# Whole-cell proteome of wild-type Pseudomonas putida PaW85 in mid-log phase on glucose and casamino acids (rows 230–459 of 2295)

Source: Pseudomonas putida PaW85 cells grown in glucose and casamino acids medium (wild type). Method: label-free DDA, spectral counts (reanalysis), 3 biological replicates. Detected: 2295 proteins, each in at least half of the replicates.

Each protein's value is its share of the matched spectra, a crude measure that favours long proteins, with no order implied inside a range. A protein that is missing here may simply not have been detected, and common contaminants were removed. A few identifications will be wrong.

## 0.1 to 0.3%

| symbol | protein name |
| --- | --- |
| BGP82_07420 | Homoserine dehydrogenase |
| BGP82_17705 | Electron transfer flavoprotein subunit beta |
| BGP84_19320 | aldehyde dehydrogenase (NAD(+)) |
| cysS | Cysteine--tRNA ligase |
| E6B08_24325 | OmpH family outer membrane protein |
| M8C81_13485 | Ribonucleoside-diphosphate reductase subunit beta |
| rpsU | Small ribosomal subunit protein bS21 |

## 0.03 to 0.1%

| symbol | protein |
| --- | --- |
| A0A3Q9Y1C4 | Periplasmic beta-glucosidase |
| A3L25_005445 | Ornithine carbamoyltransferase |
| A3L25_029180 | Extracellular solute-binding protein |
| accA | Acetyl-coenzyme A carboxylase carboxyl transferase subunit alpha |
| accD | Acetyl-coenzyme A carboxylase carboxyl transferase subunit beta |
| adk | Adenylate kinase |
| aotP | ABC transporter ATP-binding protein |
| arcA | Arginine deiminase |
| argC_1 | N-acetyl-gamma-glutamyl-phosphate reductase |
| aroA | 3-phosphoshikimate 1-carboxyvinyltransferase |
| asd | Aspartate-semialdehyde dehydrogenase |
| astC | Acetylornithine aminotransferase |
| atpF | ATP synthase subunit b |
| atpH | ATP synthase subunit delta |
| B7H17_06580 | Porin |
| B7H17_26580 | Elongation factor Tu |
| B8W72_05565 | phosphomannomutase |
| B8W72_08000 | Protein HflC |
| B8W72_14665 | TIGR04255 family protein |
| B8W72_29010 | Metalloprotease TldD |
| BGP80_07235 | Thioredoxin reductase |
| BGP82_00865 | Fimbrial protein |
| BGP82_03560 | Uncharacterized protein |
| BGP82_04960 | Nuclease SbcCD subunit C |
| BGP82_05045 | Protein OrfX2/OrfX3/P47 domain-containing protein |
| BGP82_05175 | Heat-shock protein |
| BGP82_05365 | Pseudouridine synthase |
| BGP82_05525 | Glutamate-pyruvate aminotransferase AlaA |
| BGP82_06015 | DUF2059 domain-containing protein |
| BGP82_07190 | DUF4197 domain-containing protein |
| BGP82_09160 | Methionine ABC transporter substrate-binding protein |
| BGP82_10445 | Exopolyphosphatase |
| BGP82_10450 | Thioredoxin |
| BGP82_10805 | phosphoenolpyruvate--protein phosphotransferase |
| BGP82_11445 | Amino acid ABC transporter substrate-binding protein |
| BGP82_11665 | UPF0312 protein BGP82_11665 |
| BGP82_12030 | Phosphoserine phosphatase |
| BGP82_12115 | Protein HflK |
| BGP82_12160 | Iron ABC transporter substrate-binding protein |
| BGP82_13395 | Probable ATP-binding protein YbiT |
| BGP82_15560 | alcohol dehydrogenase |
| BGP82_15925 | D-hydantoinase/dihydropyrimidinase |
| BGP82_17225 | Isocitrate lyase |
| BGP82_18190 | Thiosulfate transporter subunit |
| BGP82_18350 | Chemotaxis protein CheA |
| BGP82_19135 | RNA helicase |
| BGP82_19255 | Cysteine synthase |
| BGP82_21055 | Ornithine carbamoyltransferase |
| BGP82_21400 | Glyceraldehyde-3-phosphate dehydrogenase |
| BGP82_21520 | Cold-shock protein |
| BGP82_22235 | Inositol-1-monophosphatase |
| BGP82_22425 | Porin |
| BGP82_22560 | Uncharacterized protein |
| BGP82_22970 | Octaprenyl diphosphate synthase |
| BGP84_10990 | Delta-aminolevulinic acid dehydratase |
| BGP84_25315 | Septum site-determining protein MinD |
| BL240_05425 | Glycerophosphodiester phosphodiesterase |
| BL240_08935 | DNA-binding protein HU-beta |
| BL240_27105 | MetQ/NlpA family ABC transporter substrate-binding protein |
| BL240_28080 | DNA 3'-5' helicase |
| C1S65_09820 | Citrate synthase |
| C2H86_02990 | Nucleotide-binding protein C2H86_02990 |
| C2H86_07315 | Isovaleryl-CoA dehydrogenase, mitochondrial |
| C2H86_20705 | NADH:flavin oxidoreductase/NADH oxidase |
| cgtA | GTPase Obg |
| coaD | Phosphopantetheine adenylyltransferase |
| cysH | Adenosine 5'-phosphosulfate reductase |
| dapA_3 | 4-hydroxy-tetrahydrodipicolinate synthase |
| dapD | 2,3,4,5-tetrahydropyridine-2,6-dicarboxylate N-succinyltransferase |
| dbpA | ATP-dependent RNA helicase DbpA |
| dnaA | Chromosomal replication initiator protein DnaA |
| E6B08_18515 | site-specific DNA-methyltransferase (adenine-specific) |
| edd | Phosphogluconate dehydratase |
| efp | Elongation factor P |
| engA | GTPase Der |
| era | GTPase Era |
| fadB | Fatty acid oxidation complex subunit alpha |
| fbp | Fructose-1,6-bisphosphatase class 1 |
| ffh | Signal recognition particle protein |
| fnr-1 | Ferredoxin--NADP reductase |
| folD_2 | Bifunctional protein FolD |
| frr | Ribosome-recycling factor |
| ftsY | Signal recognition particle receptor FtsY |
| fur | Ferric uptake regulation protein |
| glmM | Phosphoglucosamine mutase |
| glmS | Glutamine--fructose-6-phosphate aminotransferase [isomerizing] |
| gpmI | 2,3-bisphosphoglycerate-independent phosphoglycerate mutase |
| groS | Co-chaperonin GroES |
| H0H12_00400 | LysR family transcriptional regulator |
| H0H12_03125 | PhoH-like protein |
| H0H12_03650 | Alginate biosynthesis transcriptional regulatory protein AlgB |
| H0H12_05575 | Succinyldiaminopimelate transaminase |
| H0H12_05955 | Cytochrome C |
| H0H12_06235 | Peptidyl-prolyl cis-trans isomerase |
| H0H12_08905 | EAL domain-containing protein |
| H0H12_11835 | Phosphoglucomutase |
| H0H12_12240 | U32 family peptidase |
| H0H12_15890 | GMC family oxidoreductase |
| H0H12_16180 | NADP-dependent glyceraldehyde-3-phosphate dehydrogenase |
| H0H12_17360 | Universal stress protein |
| H0H12_17520 | OsmC domain/YcaO domain-containing protein |
| H0H12_17750 | AMP nucleosidase |
| H0H12_19770 | Zn-dependent hydrolase |
| H0H12_22560 | SH3 domain-containing protein |
| H0H12_23990 | Arabinose 5-phosphate isomerase |
| H0H12_24245 | Imelysin |
| H0H12_25440 | Peptidyl-prolyl cis-trans isomerase |
| H0H12_26025 | Alpha-2-macroglobulin |
| H0H12_26375 | Outer membrane beta-barrel protein |
| H0H12_28160 | Type I secretion system permease/ATPase |
| H0H12_28275 | Acetyl-CoA hydrolase/transferase family protein |
| H0H12_28555 | Carbonic anhydrase |
| HB13667_05630 | Amino acid ABC transporter substrate-binding protein |
| hemL | Glutamate-1-semialdehyde 2,1-aminomutase |
| hisA | 1-(5-phosphoribosyl)-5-[(5-phosphoribosylamino)methylideneamino] imidazole-4-carboxamide isomerase |
| hisZ | ATP phosphoribosyltransferase regulatory subunit |
| HX798_06220 | Carboxynorspermidine/carboxyspermidine decarboxylase |
| ID616_02815 | Single-stranded DNA-binding protein |
| ID616_06915 | Glycosyltransferase family 2 protein |
| ID616_20185 | Isocitrate dehydrogenase |
| ID616_25615 | methylmalonate-semialdehyde dehydrogenase (CoA acylating) |
| ID616_28225 | Class I SAM-dependent rRNA methyltransferase |
| ilvA_3 | L-threonine dehydratase |
| infC | Translation initiation factor IF-3 |
| iscU | Iron-sulfur cluster assembly scaffold protein IscU |
| ispG | 4-hydroxy-3-methylbut-2-en-1-yl diphosphate synthase (flavodoxin) |
| JEU22_05605 | Dyp-type peroxidase |
| JEU22_08420 | Response regulator |
| JEU22_09605 | Biotin carboxyl carrier protein of acetyl-CoA carboxylase |
| JEU22_12720 | ABC transporter substrate-binding protein |
| JEU22_15210 | DUF3108 domain-containing protein |
| JEU22_15625 | Electron transfer flavoprotein subunit alpha |
| JEU22_15780 | AsmA family protein |
| JEU22_18605 | Methyl-accepting chemotaxis protein |
| JEU22_19015 | DNA translocase FtsK |
| JEU22_20550 | L,D-transpeptidase family protein |
| JEU22_20770 | Methyl-accepting chemotaxis protein |
| JEU22_21005 | Sigma-54-dependent Fis family transcriptional regulator |
| JEU22_21035 | Ketoacyl-ACP synthase III |
| JEU22_21155 | Dihydrolipoamide acetyltransferase component of pyruvate dehydrogenase complex |
| JEU22_21260 | Uncharacterized protein |
| JEU22_22590 | Putative selenate ABC transporter substrate-binding protein |
| JEU22_22800 | TonB-dependent siderophore receptor |
| JEU22_23645 | Putative NAD(P)H nitroreductase |
| JEU22_24240 | LysM peptidoglycan-binding domain-containing protein |
| JEU22_25200 | Gluconokinase |
| JEU22_26030 | Aldehyde dehydrogenase |
| JEU22_27695 | 2-dehydro-3-deoxy-phosphogluconate aldolase |
| JEU22_29530 | Phasin family protein |
| JEU22_29590 | S41 family peptidase |
| KF715C_ch13690 | Cysteine synthase |
| KF715C_ch14920 | Glucose-1-phosphate thymidylyltransferase |
| leuB | 3-isopropylmalate dehydrogenase |
| lipA_2 | Lipoyl synthase |
| lpdV | Dihydrolipoyl dehydrogenase |
| lptD | LPS-assembly protein LptD |
| lpxC | UDP-3-O-acyl-N-acetylglucosamine deacetylase |
| lysA-2 | Diaminopimelate decarboxylase |
| M8C81_00255 | GTP-binding protein |
| M8C81_13185 | Peptidyl-prolyl cis-trans isomerase |
| M8C81_18430 | CYTH domain-containing protein |
| mepC | Multidrug/solvent efflux pump outer membrane protein MepC |
| metK | S-adenosylmethionine synthase |
| mfd | Transcription-repair-coupling factor |
| mnmE | tRNA modification GTPase MnmE |
| mnmG | tRNA uridine 5-carboxymethylaminomethyl modification enzyme MnmG |
| mutS | DNA mismatch repair protein MutS |
| NCTC7914_03946 | DNA helicase-like protein |
| nuoI | NADH-quinone oxidoreductase subunit I |
| parB | Probable chromosome-partitioning protein ParB |
| pgi | Glucose-6-phosphate isomerase |
| pheS | Phenylalanine--tRNA ligase alpha subunit |
| phhA | Phenylalanine-4-hydroxylase |
| polI | DNA polymerase I |
| potA | Spermidine/putrescine import ATP-binding protein PotA |
| ppk1 | Polyphosphate kinase |
| PPTS312_14370 | Lipopolysaccharide export system ATP-binding protein LptB |
| PPTS312_22570 | Phospho-2-dehydro-3-deoxyheptonate aldolase |
| PPTS312_43320 | FAD-dependent protein C-terminal domain-containing protein |
| prfB | Peptide chain release factor 2 |
| proA | Gamma-glutamyl phosphate reductase |
| purC | Phosphoribosylaminoimidazole-succinocarboxamide synthase |
| purD | Phosphoribosylamine--glycine ligase |
| purF | Amidophosphoribosyltransferase |
| purM | Phosphoribosylformylglycinamidine cyclo-ligase |
| purT | Formate-dependent phosphoribosylglycinamide formyltransferase |
| purU-3 | Formyltetrahydrofolate deformylase |
| pyrB | Aspartate carbamoyltransferase catalytic subunit |
| rdgC | Recombination-associated protein RdgC |
| recA | Protein RecA |
| relA | GTP pyrophosphokinase |
| ribBA-1 | 3,4-dihydroxy-2-butanone 4-phosphate synthase |
| rlmKL | Ribosomal RNA large subunit methyltransferase K/L |
| rpiA | Ribose-5-phosphate isomerase A |
| rplJ | Large ribosomal subunit protein uL10 |
| rplM | Large ribosomal subunit protein uL13 |
| rplS | Large ribosomal subunit protein bL19 |
| rplT | Large ribosomal subunit protein bL20 |
| rplV | Large ribosomal subunit protein uL22 |
| rpmF | Large ribosomal subunit protein bL32 |
| rpmG | Large ribosomal subunit protein bL33 |
| rpoN | RNA polymerase sigma-54 factor |
| rpsI | Small ribosomal subunit protein uS9 |
| rpsN | Small ribosomal subunit protein uS14 |
| rpsT | Small ribosomal subunit protein bS20 |
| secD | Protein translocase subunit SecD |
| sodB | Superoxide dismutase [Fe] |
| speA | Biosynthetic arginine decarboxylase |
| sthA | Soluble pyridine nucleotide transhydrogenase |
| surA | Chaperone SurA |
| T7662 | ATP-dependent Clp protease proteolytic subunit |
| tgt | Queuine tRNA-ribosyltransferase |
| thiI | Probable tRNA sulfurtransferase |
| thrS | Threonine--tRNA ligase |
| topA | DNA topoisomerase 1 |
| trpE | Anthranilate synthase component 1 |
| tsf | Elongation factor Ts |
| ubiD | 3-octaprenyl-4-hydroxybenzoate carboxy-lyase |
| uup | ATP-binding protein Uup |
| uvrA_1 | UvrABC system protein A |
| xpt | Xanthine phosphoribosyltransferase |
| yhcM_1 | Cell division protein ZapE |
| zwf-1 | Glucose-6-phosphate 1-dehydrogenase |